== Whole-cell proteome of wild-type human HL-60 acute myeloid leukemia cells (1 to 270 of 1896) ==

HL-60 cells come from a human acute myeloid leukemia and grow as promyelocyte-like blasts that can be pushed toward granulocytes by agents such as retinoic acid. Here untreated wild-type cells grown in standard serum-containing medium were lysed whole and profiled by label-free mass spectrometry, as a reference for comparison with gene-edited derivatives.

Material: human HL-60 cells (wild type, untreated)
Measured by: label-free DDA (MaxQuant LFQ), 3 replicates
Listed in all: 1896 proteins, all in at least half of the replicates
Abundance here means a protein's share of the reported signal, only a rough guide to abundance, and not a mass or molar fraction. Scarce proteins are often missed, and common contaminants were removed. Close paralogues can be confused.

H2AC14/H2AC12/H2AJ/… Histone H2A type 1-J	4.4%
ACTB Actin, cytoplasmic 1	4.3%
H4C1 Histone H4	4.1%
MPO Myeloperoxidase	3.2%
ENO1 Alpha-enolase	1.9%
PRG2 Bone marrow proteoglycan	1.8%
H2BC14/H2BC15/H2BC9/… Histone H2B type 1-M	1.8%
HSP90AB1 Heat shock protein HSP 90-beta	1.6%
EEF1A1/EEF1A1P5 Elongation factor 1-alpha 1	1.5%
TUBA1C Tubulin alpha-1C chain	1.4%
GAPDH Glyceraldehyde-3-phosphate dehydrogenase	1.3%
P4HB Protein disulfide-isomerase	0.97%
PPIA Peptidyl-prolyl cis-trans isomerase A	0.93%
HSPD1 60 kDa heat shock protein, mitochondrial	0.77%
ALDOA Fructose-bisphosphate aldolase A	0.76%
PKM Pyruvate kinase PKM	0.75%
LCP1 Plastin-2	0.71%
CFL1 Cofilin-1	0.67%
PGK1 Phosphoglycerate kinase 1	0.67%
TUBB4B Tubulin beta-4B chain	0.67%
LDHB L-lactate dehydrogenase B chain	0.67%
HSPA8 Heat shock cognate 71 kDa protein	0.64%
TPI1 Triosephosphate isomerase	0.64%
CALR Calreticulin	0.61%
PTMA Prothymosin alpha	0.6%, detected in 2 of 3
EEF2 Elongation factor 2	0.6%
TKT Transketolase	0.56%
MYH9 Myosin-9	0.55%
NCL Nucleolin	0.55%
HSPA5 Endoplasmic reticulum chaperone BiP	0.53%
CSE1L Exportin-2	0.5%
H1-2 Histone H1.2	0.48%
H1-5 Histone H1.5	0.47%
CANX Calnexin	0.44%
PDIA3 Protein disulfide-isomerase A3	0.43%
HNRNPA2B1 Heterogeneous nuclear ribonucleoproteins A2/B1	0.42%
H3C15 Histone H3.2	0.41%
HSP90B1 Endoplasmin	0.41%
TUBB Tubulin beta chain	0.39%
ATP5F1B ATP synthase F(1) complex subunit beta, mitochondrial	0.39%
ATP5F1A ATP synthase F(1) complex subunit alpha, mitochondrial	0.36%
HNRNPK Heterogeneous nuclear ribonucleoprotein K	0.36%
PRKDC DNA-dependent protein kinase catalytic subunit	0.35%
EPX Eosinophil peroxidase	0.34%
MSN Moesin	0.34%
PFN1 Profilin-1	0.33%
FASN Fatty acid synthase	0.33%
RPS27A/UBA52/UBB/… Ubiquitin-ribosomal protein eS31 fusion protein	0.33%
ACTN4 Alpha-actinin-4	0.33%
MDH2 Malate dehydrogenase, mitochondrial	0.32%
TFRC Transferrin receptor protein 1	0.3%
RPS3 Small ribosomal subunit protein uS3	0.3%
HNRNPA1/HNRNPA1L3/HNRNPA1L2 Heterogeneous nuclear ribonucleoprotein A1	0.29%
HSP90AA1 Heat shock protein HSP 90-alpha	0.29%
GPI Glucose-6-phosphate isomerase	0.28%
NME1 Nucleoside diphosphate kinase A	0.28%
CCT8 T-complex protein 1 subunit theta	0.28%
FLNA Filamin-A	0.28%
RPN1 Dolichyl-diphosphooligosaccharide--protein glycosyltransferase subunit 1	0.27%
PPIB Peptidyl-prolyl cis-trans isomerase B	0.27%
EEF1G Elongation factor 1-gamma	0.26%
RPL18 Large ribosomal subunit protein eL18	0.26%
RPLP2 Large ribosomal subunit protein P2	0.25%
NPM1 Nucleophosmin	0.25%
PDIA6 Protein disulfide-isomerase A6	0.25%
CLTC Clathrin heavy chain 1	0.25%
CCT2 T-complex protein 1 subunit beta	0.24%
LDHA L-lactate dehydrogenase A chain	0.23%
HNRNPU Heterogeneous nuclear ribonucleoprotein U	0.23%
LRPPRC Leucine-rich PPR motif-containing protein, mitochondrial	0.23%
MCM2 DNA replication licensing factor MCM2	0.23%
MCM4 DNA replication licensing factor MCM4	0.22%
YWHAZ 14-3-3 protein zeta/delta	0.22%
TAGLN2 Transgelin-2	0.21%
RPLP0/RPLP0P6 Large ribosomal subunit protein uL10	0.21%
CCT4 T-complex protein 1 subunit delta	0.21%
CCT3 T-complex protein 1 subunit gamma	0.21%
MCM3 DNA replication licensing factor MCM3	0.2%
HNRNPC/HNRNPCL4/HNRNPCL1/… Heterogeneous nuclear ribonucleoproteins C1/C2	0.2%
MCM7 DNA replication licensing factor MCM7	0.2%
MDH1 Malate dehydrogenase, cytoplasmic	0.2%
TLN1 Talin-1	0.2%
SND1 Staphylococcal nuclease domain-containing protein 1	0.2%
PRDX1 Peroxiredoxin-1	0.2%
UBA1 Ubiquitin-like modifier-activating enzyme 1	0.19%
RPL7 Large ribosomal subunit protein uL30	0.19%
HNRNPM Heterogeneous nuclear ribonucleoprotein M	0.19%
RPN2 Dolichyl-diphosphooligosaccharide--protein glycosyltransferase subunit 2	0.19%
ARHGDIB Rho GDP-dissociation inhibitor 2	0.19%
H2AC21 Histone H2A type 2-B	0.19%
RPSA/RPSA2 Small ribosomal subunit protein uS2	0.19%
RPL12 Large ribosomal subunit protein uL11	0.19%
RACK1 Small ribosomal subunit protein RACK1	0.18%
RPS7 Small ribosomal subunit protein eS7	0.18%
XRCC6 X-ray repair cross-complementing protein 6	0.18%
PARP1 Poly [ADP-ribose] polymerase 1	0.18%
MCM6 DNA replication licensing factor MCM6	0.18%
PGAM1 Phosphoglycerate mutase 1	0.17%
MCM5 DNA replication licensing factor MCM5	0.17%
HYOU1 Hypoxia up-regulated protein 1	0.17%
RPL7A Large ribosomal subunit protein eL8	0.17%
SLC25A5 ADP/ATP translocase 2	0.17%
CCT7 T-complex protein 1 subunit eta	0.17%
HSPE1 10 kDa heat shock protein, mitochondrial	0.17%
CCT6A T-complex protein 1 subunit zeta	0.17%
GANAB Neutral alpha-glucosidase AB	0.17%
PAICS Bifunctional phosphoribosylaminoimidazole carboxylase/phosphoribosylaminoimidazole succinocarboxamide synthetase	0.17%
PRDX6 Peroxiredoxin-6	0.17%
RPL4 Large ribosomal subunit protein uL4	0.17%
APEX1 DNA repair nuclease/redox regulator APEX1	0.16%
PHGDH D-3-phosphoglycerate dehydrogenase	0.16%
RPS8 Small ribosomal subunit protein eS8	0.16%
EEF1D Elongation factor 1-delta	0.16%
YWHAE 14-3-3 protein epsilon	0.16%
PHB1 Prohibitin 1	0.16%
RPS2 Small ribosomal subunit protein uS5	0.16%
HSPA9 Stress-70 protein, mitochondrial	0.16%
SYNCRIP Heterogeneous nuclear ribonucleoprotein Q	0.16%
HMGB1 High mobility group protein B1	0.15%
CLIC1 Chloride intracellular channel protein 1	0.15%
RPS13 Small ribosomal subunit protein uS15	0.15%
EIF4A1 Eukaryotic initiation factor 4A-I	0.15%
GART Trifunctional purine biosynthetic protein adenosine-3	0.15%
TXN Thioredoxin	0.15%
H2BC19P/H2BC20P Putative histone H2B type 2-D	0.15%
VCP Transitional endoplasmic reticulum ATPase	0.15%
RAN GTP-binding nuclear protein Ran	0.15%
CALM3/CALM2/CALM1 Calmodulin-3	0.14%
ANP32A Acidic leucine-rich nuclear phosphoprotein 32 family member A	0.14%
HADHA Trifunctional enzyme subunit alpha, mitochondrial	0.14%
IMPDH2 Inosine-5'-monophosphate dehydrogenase 2	0.14%
GSTP1 Glutathione S-transferase P	0.14%
CAPZA1 F-actin-capping protein subunit alpha-1	0.14%
SET/SETSIP Protein SET	0.14%
TUFM Elongation factor Tu, mitochondrial	0.14%
HNRNPD Heterogeneous nuclear ribonucleoprotein D0	0.14%
ACTR3 Actin-related protein 3	0.14%
TCP1 T-complex protein 1 subunit alpha	0.14%
ACAT1 Acetyl-CoA acetyltransferase, mitochondrial	0.14%
DDX17 Probable ATP-dependent RNA helicase DDX17	0.14%
RPS9 Small ribosomal subunit protein uS4	0.14%
CCT5 T-complex protein 1 subunit epsilon	0.14%
PGD 6-phosphogluconate dehydrogenase, decarboxylating	0.13%
MIF Macrophage migration inhibitory factor	0.13%
CORO1A Coronin-1A	0.13%
DHX9 ATP-dependent RNA helicase A	0.13%
TRIM28 Transcription intermediary factor 1-beta	0.13%
KPNB1 Importin subunit beta-1	0.13%
RPS12 Small ribosomal subunit protein eS12	0.13%
AHCY Adenosylhomocysteinase	0.13%
HNRNPR Heterogeneous nuclear ribonucleoprotein R	0.13%
IQGAP1 Ras GTPase-activating-like protein IQGAP1	0.13%
TPM3 Tropomyosin alpha-3 chain	0.12%
PCBP1 Poly(rC)-binding protein 1	0.12%
ESYT1 Extended synaptotagmin-1	0.12%
RPL6 Large ribosomal subunit protein eL6	0.12%
PA2G4 Proliferation-associated protein 2G4	0.12%
NARS1 Asparagine--tRNA ligase, cytoplasmic	0.12%
RPS3A Small ribosomal subunit protein eS1	0.12%
ANXA1 Annexin A1	0.12%
ANPEP Aminopeptidase N	0.12%
RPS4X Small ribosomal subunit protein eS4, X isoform	0.12%
AK2 Adenylate kinase 2, mitochondrial	0.11%
MTHFD1 C-1-tetrahydrofolate synthase, cytoplasmic	0.11%
SYNE1 Nesprin-1	0.11%
DDX21 Nucleolar RNA helicase 2	0.11%
SFPQ Splicing factor, proline- and glutamine-rich	0.11%
CAT Catalase	0.11%
PABPC1/PABPC3 Polyadenylate-binding protein 1	0.11%
ACLY ATP-citrate synthase	0.11%
RPL22 Large ribosomal subunit protein eL22	0.11%
AARS1 Alanine--tRNA ligase, cytoplasmic	0.11%
RPL10A Large ribosomal subunit protein uL1	0.1%
SNRPD1 Small nuclear ribonucleoprotein Sm D1	0.1%
ATIC Bifunctional purine biosynthesis protein ATIC	0.1%
EPRS1 Bifunctional glutamate/proline--tRNA ligase	0.1%
LMNB1 Lamin-B1	0.1%
CNDP2 Cytosolic non-specific dipeptidase	0.1%
TALDO1 Transaldolase	0.1%
PCNA Proliferating cell nuclear antigen	0.1%
PDIA4 Protein disulfide-isomerase A4	0.1%
HNRNPH1 Heterogeneous nuclear ribonucleoprotein H	0.1%
RPL14 Large ribosomal subunit protein eL14	0.1%
SNRPD3 Small nuclear ribonucleoprotein Sm D3	0.1%
STMN1 Stathmin	0.1%
DUT Deoxyuridine 5'-triphosphate nucleotidohydrolase, mitochondrial	0.1%
IARS1 Isoleucine--tRNA ligase, cytoplasmic	0.1%
H3-7 Histone H3-7	0.1%
ATP1A1 Sodium/potassium-transporting ATPase subunit alpha-1	0.1%
H2AZ2/H2AZ1 Histone H2A.V	0.1%
DDX39A ATP-dependent RNA helicase DDX39A	0.099%
RUVBL2 RuvB-like 2	0.099%
FABP5 Fatty acid-binding protein 5	0.099%
RPL11 Large ribosomal subunit protein uL5	0.099%
ARHGDIA Rho GDP-dissociation inhibitor 1	0.098%
SHMT2 Serine hydroxymethyltransferase, mitochondrial	0.098%
ILF3 Interleukin enhancer-binding factor 3	0.096%
RAB7A Ras-related protein Rab-7a	0.096%
RUVBL1 RuvB-like 1	0.096%
RAP1B/RAP1BL/RAP1A Ras-related protein Rap-1b	0.096%
RPS25 Small ribosomal subunit protein eS25	0.096%
ANXA5 Annexin A5	0.095%
EEF1B2 Elongation factor 1-beta	0.095%
RPL9 Large ribosomal subunit protein uL6	0.094%
ARPC4 Actin-related protein 2/3 complex subunit 4	0.093%
RPL27 Large ribosomal subunit protein eL27	0.093%
CAP1 Adenylyl cyclase-associated protein 1	0.093%
RPS16 Small ribosomal subunit protein uS9	0.092%
SSB Lupus La protein	0.092%
XRCC5 X-ray repair cross-complementing protein 5	0.091%
RPS20 Small ribosomal subunit protein uS10	0.091%
RPL23A Large ribosomal subunit protein uL23	0.091%
YARS1 Tyrosine--tRNA ligase, cytoplasmic	0.09%
PHB2 Prohibitin-2	0.09%
LARS1 Leucine--tRNA ligase, cytoplasmic	0.089%
KHSRP Far upstream element-binding protein 2	0.089%
RAC1 Ras-related C3 botulinum toxin substrate 1	0.089%
PTPN6 Tyrosine-protein phosphatase non-receptor type 6	0.088%
CAD Multifunctional protein CAD	0.087%
VARS1 Valine--tRNA ligase	0.087%
DARS1 Aspartate--tRNA ligase, cytoplasmic	0.087%
ILF2 Interleukin enhancer-binding factor 2	0.086%
RPS14 Small ribosomal subunit protein uS11	0.084%
GDI2 Rab GDP dissociation inhibitor beta	0.084%
PTBP1 Polypyrimidine tract-binding protein 1	0.083%
PEBP1 Phosphatidylethanolamine-binding protein 1	0.082%
YWHAB 14-3-3 protein beta/alpha	0.081%
RPS19 Small ribosomal subunit protein eS19	0.081%
SERPINB10 Serpin B10	0.081%
PPA1 Inorganic pyrophosphatase	0.081%
YBX1 Y-box-binding protein 1	0.08%
SOD1 Superoxide dismutase [Cu-Zn]	0.08%
PRPF8 Pre-mRNA-processing-splicing factor 8	0.08%
RPS6 Small ribosomal subunit protein eS6	0.08%
PARK7 Parkinson disease protein 7	0.079%
VDAC2 Non-selective voltage-gated ion channel VDAC2	0.078%
DYNC1H1 Cytoplasmic dynein 1 heavy chain 1	0.078%
RAC2 Ras-related C3 botulinum toxin substrate 2	0.078%
RANBP1 Ran-specific GTPase-activating protein	0.078%
PSME1 Proteasome activator complex subunit 1	0.078%
DDOST Dolichyl-diphosphooligosaccharide--protein glycosyltransferase 48 kDa subunit	0.078%
SSRP1 FACT complex subunit SSRP1	0.077%
MYL6 Myosin light polypeptide 6	0.076%
VDAC1 Non-selective voltage-gated ion channel VDAC1	0.075%
RPS18 Small ribosomal subunit protein uS13	0.075%
RPL17 Large ribosomal subunit protein uL22	0.075%
RPL27A Large ribosomal subunit protein uL15	0.074%
CAPZB F-actin-capping protein subunit beta	0.074%
SUPT16H FACT complex subunit SPT16	0.074%
ARF1/ARF3/ARF5 ADP-ribosylation factor 1	0.074%
SNRNP200 U5 small nuclear ribonucleoprotein 200 kDa helicase	0.074%
SF3B1 Splicing factor 3B subunit 1	0.073%
HSPA4 Heat shock 70 kDa protein 4	0.073%
ARPC2 Actin-related protein 2/3 complex subunit 2	0.073%
HNRNPA3 Heterogeneous nuclear ribonucleoprotein A3	0.072%
PRKCSH Glucosidase 2 subunit beta	0.072%
GNAI2 Guanine nucleotide-binding protein G(i) subunit alpha-2	0.072%
ERP29 Endoplasmic reticulum resident protein 29	0.072%
IMMT MICOS complex subunit MIC60	0.072%
CLC Galectin-10	0.07%
ANXA6 Annexin A6	0.07%
ACTR2 Actin-related protein 2	0.07%
FERMT3 Fermitin family homolog 3	0.07%
RPL3 Large ribosomal subunit protein uL3	0.07%
ALDOC Fructose-bisphosphate aldolase C	0.069%
RBBP4 Histone-binding protein RBBP4	0.069%
RPS11 Small ribosomal subunit protein uS17	0.069%
YWHAG 14-3-3 protein gamma	0.069%
PSME2 Proteasome activator complex subunit 2	0.068%
PFKL ATP-dependent 6-phosphofructokinase, liver type	0.068%

Alongside histones, actin and glycolytic enzymes, the granule enzyme myeloperoxidase is among the most abundant proteins. Bone marrow proteoglycan and eosinophil peroxidase are also prominent, reflecting the mixed granulocytic features of this line.